# Serpin 43Aa (Spn43Aa), Drosophila melanogaster [Q7KA66]

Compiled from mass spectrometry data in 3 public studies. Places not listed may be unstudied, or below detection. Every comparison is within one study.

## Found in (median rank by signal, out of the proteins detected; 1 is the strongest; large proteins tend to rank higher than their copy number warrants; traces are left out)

* prepupa | no. 2200 of 6900 (1 study)
* testis | no. 2500 of 5700 (1 study)

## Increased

* midguts of w1118 Drosophila melanogaster animals | 0 h RPF vs -4 h RPF | 1.9× (n=4)